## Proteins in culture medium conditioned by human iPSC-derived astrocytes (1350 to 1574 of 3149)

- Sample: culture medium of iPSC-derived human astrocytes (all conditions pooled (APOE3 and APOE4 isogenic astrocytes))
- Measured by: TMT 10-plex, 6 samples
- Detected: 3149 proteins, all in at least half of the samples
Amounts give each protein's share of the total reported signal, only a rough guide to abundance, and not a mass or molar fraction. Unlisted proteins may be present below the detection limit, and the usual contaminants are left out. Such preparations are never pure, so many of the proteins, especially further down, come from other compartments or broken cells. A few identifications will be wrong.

Rank,Gene,Description,Amount (ppm),Annotated in
1350,PFDN6,Prefoldin subunit 6,37,
1351,PDLIM4,PDZ and LIM domain protein 4,37,cytoplasm and cytoskeleton
1352,PSPH,Phosphoserine phosphatase,37,cytoplasm and cytosol
1353,NXN,Nucleoredoxin,37,cytoplasm and cytosol
1354,CD99L2,CD99 antigen-like protein 2,37,cell membrane and cell junction
1355,MYO9B,Unconventional myosin-IXb,37,cytoplasm and cell cortex
1356,GOLGB1,Golgin subfamily B member 1,37,Golgi
1357,EFTUD2,116 kDa U5 small nuclear ribonucleoprotein component,37,nucleus
1358,CSDE1,Cold shock domain-containing protein E1,37,cytoplasm and stress granule
1359,RPL36A/RPL36AL,Large ribosomal subunit protein eL42,37,cytoplasm
1360,SNX12,Sorting nexin-12,37,membrane
1361,PABPC4,Polyadenylate-binding protein 4,37,cytoplasm
1362,GLIPR2,Golgi-associated plant pathogenesis-related protein 1,37,Golgi
1363,OXSR1,Serine/threonine-protein kinase OSR1,37,cytoplasm
1364,NRDC,Nardilysin,36,mitochondrion and cell projection
1365,PAFAH1B2,Platelet-activating factor acetylhydrolase IB subunit alpha2,36,cytoplasm
1366,UFD1,Ubiquitin recognition factor in ER-associated degradation protein 1,36,nucleus and cytoplasm
1367,PTGR2,Prostaglandin reductase 2,36,cytoplasm
1368,MSI2,RNA-binding protein Musashi homolog 2,36,cytoplasm
1369,PSMD12,26S proteasome non-ATPase regulatory subunit 12,36,
1370,SSBP1,"Single-stranded DNA-binding protein, mitochondrial",36,mitochondrion
1371,CACYBP,Calcyclin-binding protein,36,nucleus and cytoplasm
1372,SERPINB8,Serpin B8,36,cytoplasm
1373,SORD,Sorbitol dehydrogenase,36,mitochondrion and cell projection
1374,BCAT1,"Branched-chain-amino-acid aminotransferase, cytosolic",36,cytoplasm
1375,CTNNA2,Catenin alpha-2,36,cell membrane and cytoplasm
1376,PLXDC2,Plexin domain-containing protein 2,36,membrane
1377,ADSS2,Adenylosuccinate synthetase isozyme 2,36,cytoplasm and mitochondrion
1378,ADISSP,Adipose-secreted signaling protein,36,secreted
1379,TGFBI,Transforming growth factor-beta-induced protein ig-h3,36,secreted and extracellular space
1380,DYNLL2,"Dynein light chain 2, cytoplasmic",36,cytoplasm and cytoskeleton
1381,HNRNPF,Heterogeneous nuclear ribonucleoprotein F,35,nucleus and nucleoplasm
1382,SLAIN2,SLAIN motif-containing protein 2,35,cytoplasm and cytoskeleton
1383,TOM1L2,TOM1-like protein 2,35,
1384,PPIL3,Peptidyl-prolyl cis-trans isomerase-like 3,35,
1385,ARHGEF6,Rho guanine nucleotide exchange factor 6,35,cell projection and lamellipodium
1386,PHB2,Prohibitin-2,35,mitochondrion and cytoplasm
1387,ERAP2,Endoplasmic reticulum aminopeptidase 2,35,endoplasmic reticulum
1388,PPM1B,Protein phosphatase 1B,35,cytoplasm and cytosol
1389,RDH11,Retinol dehydrogenase 11,35,endoplasmic reticulum
1390,PLAA,Phospholipase A-2-activating protein,35,nucleus and cytoplasm
1391,SEMA6A,Semaphorin-6A,35,cell membrane
1392,RIDA,2-iminobutanoate/2-iminopropanoate deaminase,35,cytoplasm and nucleus
1393,ARFGEF1,Brefeldin A-inhibited guanine nucleotide-exchange protein 1,35,cytoplasm and perinuclear region
1394,CSTF2,Cleavage stimulation factor subunit 2,34,nucleus
1395,SNX5,Sorting nexin-5,34,endosome and early endosome
1396,STAU1,Double-stranded RNA-binding protein Staufen homolog 1,34,cytoplasm and rough endoplasmic reticulum
1397,RABGGTA,Geranylgeranyl transferase type-2 subunit alpha,34,
1398,BAX,Apoptosis regulator BAX,34,mitochondrion and cytoplasm
1399,PLCD1,"1-phosphatidylinositol 4,5-bisphosphate phosphodiesterase delta-1",34,
1400,FREM2,FRAS1-related extracellular matrix protein 2,34,cell membrane
1401,ITGA3,Integrin alpha-3,34,cell membrane and cell projection
1402,EFNB1,Ephrin-B1,34,cell membrane and membrane raft
1403,MIF,Macrophage migration inhibitory factor,34,secreted and cytoplasm
1404,GALNT18,Polypeptide N-acetylgalactosaminyltransferase 18,34,Golgi
1405,RPLP1,Large ribosomal subunit protein P1,34,
1406,CPNE3,Copine-3,34,nucleus and cytoplasm
1407,FKBP10,Peptidyl-prolyl cis-trans isomerase FKBP10,34,endoplasmic reticulum
1408,G3BP2,Ras GTPase-activating protein-binding protein 2,34,cytoplasm and stress granule
1409,ISG15,Ubiquitin-like protein ISG15,34,cytoplasm and secreted
1410,TCEAL4,Transcription elongation factor A protein-like 4,34,nucleus
1411,NLGN2,Neuroligin-2,34,cell membrane and postsynaptic cell membrane
1412,ATG3,Ubiquitin-like-conjugating enzyme ATG3,34,cytoplasm
1413,GBP2,Guanylate-binding protein 2,33,cytoplasmic vesicle membrane and Golgi
1414,UAP1,UDP-N-acetylhexosamine pyrophosphorylase,33,cytoplasm and cytosol
1415,CCDC6,Coiled-coil domain-containing protein 6,33,cytoplasm and cytoskeleton
1416,B3GALNT1,"UDP-GalNAc:beta-1,3-N-acetylgalactosaminyltransferase 1",33,Golgi
1417,COPS7B,COP9 signalosome complex subunit 7b,33,cytoplasm and nucleus
1418,SCRIB,Protein scribble homolog,33,cell membrane and cell junction
1419,RRM2B,Ribonucleoside-diphosphate reductase subunit M2 B,33,cytoplasm and nucleus
1420,NECAP2,Adaptin ear-binding coat-associated protein 2,33,cytoplasmic vesicle and clathrin-coated vesicle membrane
1421,BROX,BRO1 domain-containing protein BROX,33,nucleus
1422,CDC5L,Cell division cycle 5-like protein,33,nucleus and cytoplasm
1423,REEP5,Receptor expression-enhancing protein 5,33,endoplasmic reticulum and sarcoplasmic reticulum membrane
1424,PIN4,Peptidyl-prolyl cis-trans isomerase NIMA-interacting 4,33,nucleus and nucleolus
1425,CHMP5,Charged multivesicular body protein 5,33,cytoplasm and cytosol
1426,ILDR2,Immunoglobulin-like domain-containing receptor 2,33,endoplasmic reticulum and cell junction
1427,GET3,ATPase GET3,33,cytoplasm and endoplasmic reticulum
1428,MECR,"Enoyl-[acyl-carrier-protein] reductase, mitochondrial",33,mitochondrion and cytoplasm
1429,CRTAP,Cartilage-associated protein,33,secreted and extracellular space
1430,EPB41L1,Band 4.1-like protein 1,33,cytoplasm and cytoskeleton
1431,CSPG4,Chondroitin sulfate proteoglycan 4,33,cell membrane and apical cell membrane
1432,KLC1,Kinesin light chain 1,33,cell projection and growth cone
1433,UXS1,UDP-glucuronic acid decarboxylase 1,33,Golgi
1434,MXRA7,Matrix-remodeling-associated protein 7,33,membrane
1435,DNAJB9,DnaJ homolog subfamily B member 9,32,endoplasmic reticulum
1436,SRP72,Signal recognition particle subunit SRP72,32,cytoplasm and endoplasmic reticulum
1437,BDH2,Dehydrogenase/reductase SDR family member 6,32,cytoplasm
1438,NCAN,Neurocan core protein,32,secreted
1439,STAM2,Signal transducing adapter molecule 2,32,cytoplasm and early endosome membrane
1440,ZNRD2,Protein ZNRD2,32,cytoplasm
1441,RNASE4,Ribonuclease 4,32,secreted
1442,ADAMTS12,A disintegrin and metalloproteinase with thrombospondin motifs 12,32,secreted and extracellular space
1443,SEC22B,Vesicle-trafficking protein SEC22b,32,endoplasmic reticulum and Golgi
1444,PBDC1,Protein PBDC1,32,
1445,MGAT2,"Alpha-1,6-mannosyl-glycoprotein 2-beta-N-acetylglucosaminyltransferase",32,Golgi
1446,AGL,Glycogen debranching enzyme,32,cytoplasm
1447,PIN1,Peptidyl-prolyl cis-trans isomerase NIMA-interacting 1,32,nucleus and cytoplasm
1448,HEG1,Protein HEG homolog 1,32,cell membrane and cell junction
1449,ARPP19,cAMP-regulated phosphoprotein 19,32,cytoplasm
1450,PPP2R5E,Serine/threonine-protein phosphatase 2A 56 kDa regulatory subunit epsilon isoform,32,cytoplasm
1451,GALNT17,Polypeptide N-acetylgalactosaminyltransferase 17,32,Golgi
1452,ERO1A,ERO1-like protein alpha,32,endoplasmic reticulum and Golgi
1453,ANXA3,Annexin A3,32,
1454,GCLC,Glutamate--cysteine ligase catalytic subunit,32,
1455,ADAM15,Disintegrin and metalloproteinase domain-containing protein 15,32,endomembrane system and cell junction
1456,C1RL,Complement C1r subcomponent-like protein,31,secreted
1457,PSMC5,26S proteasome regulatory subunit 8,31,cytoplasm and nucleus
1458,ARF1/ARF3,ADP-ribosylation factor 1,31,Golgi and synapse
1459,ERC1,ELKS/Rab6-interacting/CAST family member 1,31,cytoplasm and cytoskeleton
1460,H2AX/H2AC1,Histone H2AX,31,nucleus and chromosome
1461,CACHD1,VWFA and cache domain-containing protein 1,31,membrane
1462,CPD,Carboxypeptidase D,31,cell membrane
1463,CLNS1A,Methylosome subunit pICln,31,cytoplasm and cytosol
1464,TLN2,Talin-2,31,cytoplasm and cell junction
1465,DDX1,ATP-dependent RNA helicase DDX1,31,nucleus and cytoplasm
1466,TSN,Translin,31,cytoplasm and nucleus
1467,MIX23,Protein MIX23,31,
1468,RPS15,Small ribosomal subunit protein uS19,31,cytoplasm
1469,PPA2,"Inorganic pyrophosphatase 2, mitochondrial",31,mitochondrion
1470,RPL30,Large ribosomal subunit protein eL30,31,cytoplasm
1471,NUDCD2,NudC domain-containing protein 2,30,chromosome and centromere
1472,NQO1,NAD(P)H dehydrogenase [quinone] 1,30,cytoplasm and cytosol
1473,SKI,Ski oncogene,30,nucleus
1474,NT5E,5'-nucleotidase,30,cell membrane
1475,ISOC1,Isochorismatase domain-containing protein 1,30,
1476,VAPB,Vesicle-associated membrane protein-associated protein B/C,30,endoplasmic reticulum
1477,GNB1,Guanine nucleotide-binding protein G(I)/G(S)/G(T) subunit beta-1,30,
1478,PPFIBP1,Liprin-beta-1,30,cytoplasm and cell cortex
1479,B3GAT3/ZBTB32/LZTS2,Galactosylgalactosylxylosylprotein 3-beta-glucuronosyltransferase 3,30,Golgi
1480,ECI1,"Enoyl-CoA delta isomerase 1, mitochondrial",30,mitochondrion
1481,KHDRBS1,"KH domain-containing, RNA-binding, signal transduction-associated protein 1",30,nucleus and cytoplasm
1482,RPL31,Large ribosomal subunit protein eL31,30,cytoplasm
1483,UQCRH/UQCRHL,"Cytochrome b-c1 complex subunit 6, mitochondrial",30,mitochondrion
1484,RPL23,Large ribosomal subunit protein uL14,30,cytoplasm
1485,LSM3,U6 snRNA-associated Sm-like protein LSm3,30,nucleus
1486,PSMD7,26S proteasome non-ATPase regulatory subunit 7,30,
1487,SQSTM1,Sequestosome-1,29,cytoplasmic vesicle and autophagosome
1488,MYL3/MYL1,Myosin light chain 3,29,
1489,PRNP,Major prion protein,29,cell membrane and Golgi
1490,TTN,Titin,29,cytoplasm and nucleus
1491,SPAG7,Sperm-associated antigen 7,29,nucleus
1492,ALDH16A1,Aldehyde dehydrogenase family 16 member A1,29,
1493,CST6,Cystatin-M,29,secreted
1494,DDX23,Probable ATP-dependent RNA helicase DDX23,29,nucleus and chromosome
1495,ALDH2,"Aldehyde dehydrogenase, mitochondrial",29,mitochondrion
1496,WBP11,WW domain-binding protein 11,29,nucleus and cytoplasm
1497,TIMM13,Mitochondrial import inner membrane translocase subunit Tim13,29,mitochondrion
1498,HMGN5,High mobility group nucleosome-binding domain-containing protein 5,29,nucleus
1499,TIMM9,Mitochondrial import inner membrane translocase subunit Tim9,29,mitochondrion
1500,SRM,Spermidine synthase,29,
1501,UBR4,E3 ubiquitin-protein ligase UBR4,29,cytoplasm and cytoskeleton
1502,LMBRD2,G-protein coupled receptor-associated protein LMBRD2,29,cell membrane
1503,ESYT1,Extended synaptotagmin-1,29,endoplasmic reticulum and cell membrane
1504,PPP2CA,Serine/threonine-protein phosphatase 2A catalytic subunit alpha isoform,29,cytoplasm and nucleus
1505,TIMM8A,Mitochondrial import inner membrane translocase subunit Tim8 A,29,mitochondrion
1506,G6PD,Glucose-6-phosphate 1-dehydrogenase,29,cytoplasm and cytosol
1507,P3H1,Prolyl 3-hydroxylase 1,28,endoplasmic reticulum and secreted
1508,IFIT1,Antiviral innate immune response effector IFIT1,28,cytoplasm
1509,ACAN,Aggrecan core protein,28,secreted and extracellular space
1510,ISY1,Pre-mRNA-splicing factor ISY1 homolog,28,nucleus
1511,MEGF11,Multiple epidermal growth factor-like domains protein 11,28,cell membrane and basolateral cell membrane
1512,RPS16,Small ribosomal subunit protein uS9,28,cytoplasm and nucleus
1513,NICOL1,NELL2-interacting cell ontogeny regulator 1,28,secreted and cytoplasm
1514,QARS1,Glutamine--tRNA ligase,28,cytoplasm and cytosol
1515,OLFML3,Olfactomedin-like protein 3,28,secreted
1516,RPL13A,Large ribosomal subunit protein uL13,28,cytoplasm
1517,HNRNPM,Heterogeneous nuclear ribonucleoprotein M,28,nucleus and nucleolus
1518,MANSC1,MANSC domain-containing protein 1,28,membrane
1519,ASL,Argininosuccinate lyase,28,
1520,NHERF2,Na(+)/H(+) exchange regulatory cofactor NHE-RF2,28,endomembrane system and nucleus
1521,CLINT1,Clathrin interactor 1,28,cytoplasm and perinuclear region
1522,PSMB5,Proteasome subunit beta type-5,28,cytoplasm and nucleus
1523,EDIL3,EGF-like repeat and discoidin I-like domain-containing protein 3,28,secreted
1524,AP3B1,AP-3 complex subunit beta-1,28,cytoplasmic vesicle and clathrin-coated vesicle membrane
1525,ATXN10,Ataxin-10,28,cytoplasm and perinuclear region
1526,ATP6V1H,V-type proton ATPase subunit H,28,cytoplasmic vesicle and clathrin-coated vesicle membrane
1527,RPS14,Small ribosomal subunit protein uS11,28,cytoplasm and nucleus
1528,PTPN23,Tyrosine-protein phosphatase non-receptor type 23,28,nucleus and cytoplasm
1529,PAXX,Protein PAXX,28,nucleus and chromosome
1530,SYAP1,Synapse-associated protein 1,28,cytoplasm and perinuclear region
1531,CLIP2,CAP-Gly domain-containing linker protein 2,28,cytoplasm and cytoskeleton
1532,PSMD9,26S proteasome non-ATPase regulatory subunit 9,27,
1533,DCLK2,Serine/threonine-protein kinase DCLK2,27,cytoplasm and cytoskeleton
1534,ICAM5,Intercellular adhesion molecule 5,27,membrane
1535,EML1,Echinoderm microtubule-associated protein-like 1,27,cytoplasm and perinuclear region
1536,SNX1,Sorting nexin-1,27,endosome membrane and Golgi
1537,NMI,N-myc-interactor,27,cytoplasm and nucleus
1538,LONP1,"Lon protease homolog, mitochondrial",27,mitochondrion
1539,KYAT3,Kynurenine--oxoglutarate transaminase 3,27,
1540,PPT1,Palmitoyl-protein thioesterase 1,27,lysosome and secreted
1541,RPL19,Large ribosomal subunit protein eL19,27,cytoplasm
1542,LCMT1,Leucine carboxyl methyltransferase 1,27,
1543,ATP6V1E1,V-type proton ATPase subunit E 1,27,apical cell membrane and cytoplasmic vesicle
1544,PABPN1/BCL2L2,Polyadenylate-binding protein 2,27,nucleus and cytoplasm
1545,SRP14,Signal recognition particle 14 kDa protein,27,cytoplasm
1546,TCEA1,Transcription elongation factor A protein 1,27,nucleus
1547,SPATS2L,SPATS2-like protein,27,cytoplasm and nucleus
1548,HLA-C,"HLA class I histocompatibility antigen, C alpha chain",26,cell membrane and endoplasmic reticulum
1549,RPS4X,"Small ribosomal subunit protein eS4, X isoform",26,cytoplasm and nucleus
1550,H2AZ2/H2AZ1,Histone H2A.V,26,nucleus and chromosome
1551,GTF2F2,General transcription factor IIF subunit 2,26,nucleus
1552,HBS1L,HBS1-like protein,26,cytoplasm
1553,RBM8A,RNA-binding protein 8A,26,nucleus and cytoplasm
1554,FEN1,Flap endonuclease 1,26,nucleus and nucleolus
1555,CHST10,Carbohydrate sulfotransferase 10,26,Golgi
1556,HGS,Hepatocyte growth factor-regulated tyrosine kinase substrate,26,cytoplasm and early endosome membrane
1557,UCHL5,Ubiquitin carboxyl-terminal hydrolase isozyme L5,26,cytoplasm and nucleus
1558,C6orf15,Uncharacterized protein C6orf15,26,secreted and extracellular space
1559,PSMC4,26S proteasome regulatory subunit 6B,26,cytoplasm and nucleus
1560,PGAM5,"Serine/threonine-protein phosphatase PGAM5, mitochondrial",26,mitochondrion
1561,CERT1,Ceramide transfer protein,26,cytoplasm and Golgi
1562,PPP4C,Serine/threonine-protein phosphatase 4 catalytic subunit,26,cytoplasm and nucleus
1563,ITGB8,Integrin beta-8,26,cell membrane
1564,JUP,Junction plakoglobin,26,cell junction and adherens junction
1565,CRABP1,Cellular retinoic acid-binding protein 1,25,cytoplasm
1566,TSG101,Tumor susceptibility gene 101 protein,25,cytoplasm and early endosome membrane
1567,NXPE3,NXPE family member 3,25,secreted
1568,PDCD10,Programmed cell death protein 10,25,cytoplasm and Golgi
1569,ANGPTL4,Angiopoietin-related protein 4,25,secreted and extracellular space
1570,FBLIM1,Filamin-binding LIM protein 1,25,cell junction and focal adhesion
1571,SLC3A2,Amino acid transporter heavy chain SLC3A2,25,apical cell membrane and cell membrane
1572,GRPEL1,"GrpE protein homolog 1, mitochondrial",25,mitochondrion
1573,RPL17,Large ribosomal subunit protein uL22,25,cytoplasm
1574,UFL1,E3 UFM1-protein ligase 1,25,endoplasmic reticulum and cytoplasm